Title: Pde5a (cGMP-specific 3',5'-cyclic phosphodiesterase), Mus musculus

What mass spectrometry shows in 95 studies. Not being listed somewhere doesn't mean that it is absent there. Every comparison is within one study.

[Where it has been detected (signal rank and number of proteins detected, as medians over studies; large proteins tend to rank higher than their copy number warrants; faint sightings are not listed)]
  lung; #1100 of 5000 (21 studies, middle half 810 to 1400)
  intestinal smooth muscle; #580 of 960 (1 study)
  stomach; #1900 of 7700 (3 studies, 1600 to 3000)
  large intestine; #1900 of 7300 (1 study)
  glomeruli; #2200 of 9700 (1 study)
  blood myeloid cells; #1700 of 6000 (1 study)
  colon (Mus musculus with Citrobacter rodentium); #1600 of 4700 (1 study)
  cecum; #1600 of 4200 (1 study)
  NSC-34 cells; #2100 of 6300 (1 study)
  thoracic aorta; #2500 of 7900 (1 study)
  γδT17 cells; #2300 of 6100 (1 study)
  muscle; #1800 of 3500 (1 study)
  lung tumor; #2200 of 5500 (1 study)
  bone marrow; #2600 of 7600 (2 studies, 2100 to 3100)
  retinal progenitor cells; #2200 of 4700 (1 study)
  spleen; #2600 of 7000 (10 studies, middle half 2100 to 3500)
  mesangial cells; #1900 of 3500 (1 study)
  distal colon; #2600 of 6000 (1 study)
  colon; #2200 of 4400 (8 studies, middle half 1800 to 2600)
  colon epithelial cells; #2900 of 7300 (2 studies, 1800 to 4100)
  posterior presomitic mesoderm; #3000 of 7400 (1 study)
  anterior presomitic mesoderm; #3000 of 7500 (1 study)
  embryo head; #3100 of 7400 (1 study)
  proximal colon; #2800 of 5900 (1 study)
  heart left ventricle; #2700 of 5100 (1 study)
  small intestine; #2900 of 6000 (2 studies, 2600 to 3200)
  cerebellum; #3200 of 6600 (5 studies, 1400 to 4000)
  ileum; #3000 of 6100 (1 study)
  somites; #3400 of 7500 (1 study)
  heart; #2800 of 4800 (4 studies, 1700 to 4400)
  right atrium; #3000 of 5500 (1 study)
  aorta; #2800 of 4600 (2 studies, 2500 to 3000)
  pancreatic islets; #3400 of 7200 (4 studies, 2700 to 5600)
  embryonic fibroblasts; #4000 of 8800 (3 studies, 2800 to 6200)
  kidney glomerulus; #4000 of 8800 (1 study)
  bone marrow inflammatory monocytes; #3700 of 6700 (1 study)
  intestine; #4200 of 7800 (2 studies, 4000 to 4500)
  head; #3700 of 5800 (1 study)
  embryo; #3600 of 5700 (1 study)
  kidney; #4100 of 6700 (3 studies, 2500 to 6000)
  hippocampus; #4400 of 7500 (2 studies, 3900 to 4800)
  lung fibroblasts; #4300 of 7100 (1 study)
  cortical astrocytes; #4200 of 6500 (1 study)
  brain; #4500 of 7600 (5 studies, 2700 to 5200)
  brain endothelial cells; #4200 of 6400 (2 studies, 3700 to 4800)
  intestinal epithelial cells; #4700 of 7300 (1 study)
  ovary; #4700 of 6900 (2 studies, 4100 to 5300)
  CD8+ T cells; #5000 of 7700 (1 study)
  MIN6 cells; #5200 of 8300 (1 study)
  forebrain; #5000 of 7600 (1 study)

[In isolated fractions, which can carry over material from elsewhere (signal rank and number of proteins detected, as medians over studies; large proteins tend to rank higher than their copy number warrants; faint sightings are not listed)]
  lung, nuclear extract; #610 of 7400 (1 study)
  lung, extracellular vesicles; #670 of 2600 (1 study)

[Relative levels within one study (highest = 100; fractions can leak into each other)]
  lung 100
  lung 100, stomach 71, large intestine 60, spleen 50, down to gonadal adipose tissue 10
  fractions of neural stem cells: cytosol 100, whole 55, nucleus 31
  cerebellum 100, olfactory bulb 20, frontal cortex 18, tectum 17, down to septum 14

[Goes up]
  Dot1l knockout vs wild type [mouse CD8 T cells activated and expanded in culture for 8 days]: 4.6x (n=4)
  Ctu1 knockout vs control, both with 50 nM rapamycin [mouse EPP2 pancreatic cancer cells with doxycycline-induced Cas9]: 1.6x (n=5)
  96 h vs 0 h [mouse embryonic stem cell-derived gastruloids]: quantified only in 96 h (n=3)
  120 h vs 0 h [mouse embryonic stem cell-derived gastruloids]: quantified only in 120 h (n=3)
  HCC recurrence vs no recurrence [distant normal liver tissue of mice with hepatocellular carcinoma]: 1.5x (n=7)
  4 weeks vs 1 week of age [spleen of C57BL/6J mice]: 1.8x (n=10)

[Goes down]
  DSS colitis day 80 vs healthy [decellularized extracellular matrix of colon from mice]: 2.6x (n=5)
  wild-type C. rodentium-attached cells (6 dpi) vs uninfected [EpCAM+ colonic epithelial cells sorted from distal colon of C57BL/6 mice]: 1.6x (n=3)
  CRM12 C. rodentium-attached cells (6 dpi) vs uninfected [EpCAM+ colonic epithelial cells sorted from distal colon of C57BL/6 mice]: 1.4x (n=3)
  wild-type Citrobacter rodentium infection vs uninfected [intestinal epithelial cells isolated from the colon of mice]: 1.7x (n=2)
  Slc6a6 (TauT) knockout vs wild type [Lin-negative leukemia stem cells sorted from spleens of leukemic mice]: 2.5x (n=5)

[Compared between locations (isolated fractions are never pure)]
  cerebellum vs frontal cortex [Mus musculus]: 5.4x higher (n=8)
  distal vs proximal colon epithelium [Mus musculus]: 1.7x higher (n=4)
  kidney vs brain [Mus musculus]: 1.6x lower (n=2)
  liver vs brain [Mus musculus]: 1.6x lower (n=2)
  lung vs liver, ZT10 [Mus musculus nuclear extract]: quantified only in Lung ZT10 (n=3)
  mesangial cells vs endothelial cells [Mus musculus]: quantified only in mesangial (n=5)
  nucleus vs cytosol [mouse neural stem cells]: 3.3x lower (n=4)